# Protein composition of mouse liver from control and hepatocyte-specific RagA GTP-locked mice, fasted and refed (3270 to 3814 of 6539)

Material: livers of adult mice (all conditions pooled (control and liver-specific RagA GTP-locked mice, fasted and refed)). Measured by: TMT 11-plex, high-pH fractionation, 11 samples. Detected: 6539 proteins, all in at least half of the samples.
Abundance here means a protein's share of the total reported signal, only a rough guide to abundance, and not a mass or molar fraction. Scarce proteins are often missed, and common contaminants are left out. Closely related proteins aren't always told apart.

rank	gene	amount (ppm)
3270	Mcc	57
3271	Lims1	57
3272	Rad50	57
3273	Ppil1	57
3274	Ap1s1	57
3275	Wars2	57
3276	Bsdc1	57
3277	Washc1	57
3278	Lrrfip2	57
3279	Plod1	57
3280	Esrp2	57
3281	Cyp7a1	57
3282	F13a1	57
3283	Dock4	57
3284	Trmu	57
3285	Mapk14	57
3286	Habp4	57
3287	Abcc4	57
3288	Chmp2b	57
3289	Arhgap5	57
3290	Basp1	57
3291	Nfic	57
3292	Ate1	57
3293	Cog4	57
3294	Smap2	56
3295	Sptlc1	56
3296	Vkorc1l1	56
3297	Mrps34	56
3298	Csnk1d/Csnk1e	56
3299	Tbcd	56
3300	Snta1	56
3301	Atg4b	56
3302	Nup50	56
3303	Rela	56
3304	Selenbp2	56
3305	Reep5	56
3306	Akr1b8	56
3307	Cyp2d9	56
3308	Nudt16	56
3309	Serf2	56
3310	Sos1	56
3311	Ptcd2	56
3312	Dennd4a	56
3313	Tubb3	56
3314	Snap47	56
3315	Exoc6	56
3316	Sumo3	56
3317	Nos3	56
3318	Tango2	56
3319	Ppme1	56
3320	Ppm1g	56
3321	Add3	56
3322	Adprh	56
3323	Mtmr10	55
3324	Thoc5	55
3325	Serpina3m	55
3326	Acot11	55
3327	Uros	55
3328	Plod3	55
3329	Pdzd8	55
3330	Sdc1	55
3331	Cog1	55
3332	Pfkp	55
3333	Sf3b4	55
3334	Prpsap2	55
3335	Cpn1	55
3336	Nnmt	55
3337	Rrs1	55
3338	mt-Nd2	55
3339	Dctn4	55
3340	Pfdn2	55
3341	Lamp1	55
3342	BC021614	55
3343	Txlng	55
3344	Lsm6	55
3345	Abhd15	54
3346	Mgat2	54
3347	Trappc3	54
3348	Cpsf7	54
3349	Dpy19l1	54
3350	Clasp1	54
3351	Irf3	54
3352	Rps6ka3	54
3353	Arpp19	54
3354	Prdx3	54
3355	AI182371	54
3356	P2rx4	54
3357	Snrnp40	54
3358	H3c2	54
3359	Trmt1l	54
3360	Ublcp1	54
3361	Luzp1	54
3362	Rtf1	54
3363	Sh3glb2	54
3364	Rbpms2	54
3365	Grb2	54
3366	Pank4	54
3367	Stx12	54
3368	Lgalsl	54
3369	Atg2a	54
3370	Cdk6	53
3371	Timm8a1	53
3372	Lyrm4	53
3373	Dmd	53
3374	Qki	53
3375	Grsf1	53
3376	Wdr6	53
3377	Ube2j1	53
3378	Safb2	53
3379	Spryd7	53
3380	Actr10	53
3381	Cygb	53
3382	Alkbh3	53
3383	Rgl3	53
3384	Slc12a7	53
3385	Fmr1	53
3386	B2m	53
3387	Cnot3	53
3388	Glrx5	53
3389	Rab5a	53
3390	Stx7	53
3391	Ppil2	53
3392	Gnaq	53
3393	Tcf25	53
3394	Nf1	52
3395	Fam98c	52
3396	Inpp4a	52
3397	Rab5b	52
3398	Sdsl	52
3399	Fam98b	52
3400	Sphk2	52
3401	Dhcr7	52
3402	Paxbp1	52
3403	Mrpl46	52
3404	Thoc1	52
3405	Rbck1	52
3406	Tysnd1	52
3407	Irgm2	52
3408	Msh2	52
3409	Rilp	52
3410	Scaf11	52
3411	Enoph1	52
3412	Tmem11	52
3413	Ghdc	52
3414	Rps28	52
3415	Pars2	52
3416	Myef2	52
3417	Dpt	52
3418	Nmnat3	52
3419	Stx18	52
3420	Mrps6	52
3421	Ddah2	52
3422	Lpin2	52
3423	Abhd6	52
3424	Itch	52
3425	Ndufaf6	52
3426	Mrpl58	52
3427	Gabarapl1	52
3428	Aqp1	52
3429	Mbd2	52
3430	Zfyve16	52
3431	Dhx58	52
3432	Snf8	51
3433	Rtn3	51
3434	Mrpl44	51
3435	Masp2	51
3436	U2af1	51
3437	Pik3c3	51
3438	Ppfibp2	51
3439	Fnta	51
3440	Psmb9	51
3441	Rab17	51
3442	Ptp4a1	51
3443	Pde3b	51
3444	Siae	51
3445	Sec11a	51
3446	Cnn2	51
3447	Slc35d1	51
3448	Hexa	51
3449	Wdr5	51
3450	Qrich1	51
3451	Srgap2	51
3452	Cybc1	51
3453	Pex11b	51
3454	Cog3	51
3455	Slc25a51	51
3456	Usp33	51
3457	Dtd1	51
3458	Fscn1	51
3459	Rala	51
3460	Lcn2	51
3461	Mtmr1	51
3462	Rap2c	51
3463	Eepd1	51
3464	Pde4dip	51
3465	Nudcd3	51
3466	Agfg1	51
3467	Ubxn7	51
3468	Btf3l4	51
3469	Iqsec1	51
3470	Reps1	50
3471	Mtr	50
3472	Hmox1	50
3473	Epx	50
3474	Arap1	50
3475	Arhgap42	50
3476	Isca2	50
3477	Hsdl1	50
3478	Q9CYS6	50
3479	Necap1	50
3480	Asap1	50
3481	Cog6	50
3482	Inpp5a	50
3483	Rab24	50
3484	Me2	50
3485	Lsm2	50
3486	Prxl2b	50
3487	Myd88	50
3488	Zhx2	50
3489	Ddx39a	50
3490	Ube2h	50
3491	Clca3a1	50
3492	Mrpl9	50
3493	Sdf2	50
3494	Ubr1	50
3495	Jpt2	50
3496	Ptgr1	50
3497	Snrpb/Snrpn	50
3498	Magi3	50
3499	Fastkd2	50
3500	Qrsl1	50
3501	Agps	50
3502	Fyttd1	49
3503	Fpgs	49
3504	Mfap1b/Mfap1a	49
3505	Kiaa2013	49
3506	Cd47	49
3507	Micu1	49
3508	Stam2	49
3509	Ldah	49
3510	Pdcd10	49
3511	Sfxn3	49
3512	Atp6v1d	49
3513	Rcbtb2	49
3514	Lgals3	49
3515	Pts	49
3516	Tnrc6b	49
3517	Gar1	49
3518	Fhit	49
3519	Parp4	49
3520	Slc1a2	49
3521	Aip	49
3522	Sumf1	49
3523	Shroom2	49
3524	Ranbp10	49
3525	Pex13	49
3526	Tmx2	49
3527	Znf326	49
3528	Scaf4	49
3529	Elmo3	49
3530	Mob1b	49
3531	Ankrd17	48
3532	Adck1	48
3533	Zbtb8os	48
3534	Septin10	48
3535	Hnrnph3	48
3536	Nudt14	48
3537	Bmp2k	48
3538	Ppp3ca	48
3539	Commd5	48
3540	Pnpla6	48
3541	Ptk2b	48
3542	Vcam1	48
3543	Arrb2	48
3544	Pgam5	48
3545	Ergic3	48
3546	Ociad2	48
3547	Arid1a	48
3548	Eif2d	48
3549	Sypl1	48
3550	Phax	48
3551	Mapkap1	48
3552	Wasf2	48
3553	Pkn2	48
3554	Stxbp1	48
3555	Dnajc10	48
3556	Mettl13	48
3557	Bles03	48
3558	Hlcs	48
3559	Seh1l	48
3560	Khdrbs3	48
3561	Dcaf1	48
3562	Fbxo21	48
3563	Cfd	48
3564	Pkp1	48
3565	Apom	48
3566	Wdfy1	48
3567	Arhgef18	47
3568	Chil3	47
3569	Nup160	47
3570	Ppp1r8	47
3571	Nop2	47
3572	Wdr82	47
3573	Eng	47
3574	Bpnt2	47
3575	Sumo1	47
3576	H2-T23	47
3577	Dbr1	47
3578	Upf2	47
3579	Pla2g12b	47
3580	Ankzf1	47
3581	Commd2	47
3582	Serpina1b	47
3583	Mycbp2	47
3584	Mrpl57	47
3585	Osbpl11	47
3586	Pakap	47
3587	Atp9a	47
3588	Acap2	47
3589	Poglut1	47
3590	Syne1	47
3591	Oga	47
3592	D8Ertd738e	47
3593	Fen1	47
3594	Snx18	47
3595	Mepce	47
3596	Itga2b	47
3597	Syne2	47
3598	Naaladl2	47
3599	Setdb1	46
3600	Amdhd2	46
3601	Tmem126a	46
3602	Dnajc5	46
3603	Ces1b	46
3604	Ei24	46
3605	Xiap	46
3606	Cfap20	46
3607	Btaf1	46
3608	Stmn1	46
3609	Stx8	46
3610	Cggbp1	46
3611	Rfc4	46
3612	Ndufaf7	46
3613	Eif1/Eif1b	46
3614	Dnaaf10	46
3615	Glmp	46
3616	Leo1	46
3617	Mapre2	46
3618	Nup188	46
3619	Mrps7	46
3620	Rap1a	46
3621	Angptl6	46
3622	Grwd1	46
3623	Fam3c	46
3624	Drap1	46
3625	Pex16	46
3626	Nectin2	46
3627	Mrps24	45
3628	Pdcl3	45
3629	Mthfd1l	45
3630	Stag1	45
3631	Ifi44l	45
3632	Acsl3	45
3633	Igkv6-15	45
3634	Dpp8	45
3635	Slc16a10	45
3636	Rnf25	45
3637	Gm4756	45
3638	Exosc6	45
3639	Aspa	45
3640	Sp100	45
3641	Ptpn12	45
3642	Ugt1a6	45
3643	Tyw1	45
3644	Ap3s1	45
3645	Abcg5	45
3646	Nagpa	45
3647	Tor1a	45
3648	Eny2	45
3649	Csrp1	45
3650	Rraga/Rragb	45
3651	Inppl1	45
3652	Wdr59	45
3653	Epm2aip1	45
3654	Polr1g	45
3655	Fxr2	45
3656	Rbmx	45
3657	Micos13	45
3658	Abcb1a/Abcb1b	45
3659	Dock8	45
3660	Itm2b	45
3661	Pik3r1	45
3662	Gbp6	45
3663	Csf1r	45
3664	P4ha1	45
3665	Pid1	45
3666	Sh2b1	45
3667	Gucy1a1	44
3668	Fryl	44
3669	Cnot10	44
3670	Dtd2	44
3671	Timmdc1	44
3672	Tbc1d13	44
3673	Rpap1	44
3674	Herc1	44
3675	Pf4	44
3676	Plpp3	44
3677	Man1a2	44
3678	Bola3	44
3679	Rab21	44
3680	Mrpl49	44
3681	Zranb2	44
3682	Plxnb1	44
3683	Mtif3	44
3684	Tubb1	44
3685	Klhdc7a	44
3686	Pdp2	44
3687	Pip5k1c	44
3688	Rassf8	44
3689	Zfand1	44
3690	Mdp1	44
3691	Snrpb2	44
3692	Hycc1	44
3693	Ero1b	44
3694	Riox2	44
3695	Pfdn1	44
3696	Uevld	44
3697	Selenot	44
3698	Tbc1d23	44
3699	Coa6	44
3700	Fn3k	44
3701	Emc4	44
3702	Las1l	44
3703	Pex26	43
3704	Zswim8	43
3705	Lig3	43
3706	Bcar1	43
3707	Vti1b	43
3708	Wdr13	43
3709	Nop10	43
3710	Mrpl47	43
3711	Tm9sf1	43
3712	Dtnb	43
3713	Pus1	43
3714	Hspa2	43
3715	Fuom	43
3716	Cnot9	43
3717	Psmd10	43
3718	Otulin	43
3719	Isyna1	43
3720	Abhd1	43
3721	Cbx5	43
3722	Atpaf2	43
3723	Ythdc2	43
3724	Rbm8a	43
3725	Cyp7b1	43
3726	Ptprj	43
3727	Prkcd	43
3728	Gnai3	43
3729	Adprs	43
3730	Nrp1	43
3731	Tep1	42
3732	Tbc1d17	42
3733	Snx15	42
3734	Lsm14a	42
3735	Nedd8	42
3736	Hdac6	42
3737	Gatad2b	42
3738	Acp2	42
3739	Guf1	42
3740	Wdr12	42
3741	Ptprb	42
3742	Nifk	42
3743	Arpc5l	42
3744	Tsc1	42
3745	Ppwd1	42
3746	Gm4788	42
3747	Strip1	42
3748	Pom121	42
3749	Orm1	42
3750	Lsm12	42
3751	Cars2	42
3752	Ubqln1	42
3753	Oasl1	42
3754	Ndufaf3	42
3755	Rabggtb	42
3756	Zbtb20	42
3757	Nip7	42
3758	Thrsp	42
3759	Vta1	42
3760	Adgrf5	42
3761	Ube2i	42
3762	Tcn2	42
3763	Ptpra	42
3764	Ccnt1	42
3765	Polr2e	42
3766	Q91WE4	42
3767	Pafah1b2	42
3768	Rasa3	42
3769	Larp1b	42
3770	Vps4a	42
3771	Pdcd11	42
3772	Engase	42
3773	Pxdc1	42
3774	Gm3839	42
3775	Akt1s1	42
3776	Tmprss6	41
3777	Abca3	41
3778	Igfbp2	41
3779	Bcas3	41
3780	Snrpe	41
3781	Mrpl2	41
3782	Ell	41
3783	Myo9b	41
3784	Pex10	41
3785	Crym	41
3786	Fam50a	41
3787	Stk4	41
3788	Erlec1	41
3789	Galnt1	41
3790	Slco1a1	41
3791	Zyx	41
3792	Dynlrb1	41
3793	Riox1	41
3794	Gpc4	41
3795	Map2k1	41
3796	Gemin5	41
3797	Tbcc	41
3798	Gnpat	41
3799	Anks1a	41
3800	Trim56	41
3801	Efnb1	41
3802	Xrcc1	41
3803	Ccdc91	41
3804	Cdc16	41
3805	Rab4b	41
3806	Ndufa3	41
3807	Hook2	41
3808	Uckl1	41
3809	Gngt2/Gng11/Gngt1	41
3810	Inpp5f	41
3811	Vps16	41
3812	Rxra	41
3813	1600014C10Rik	41
3814	Chia	41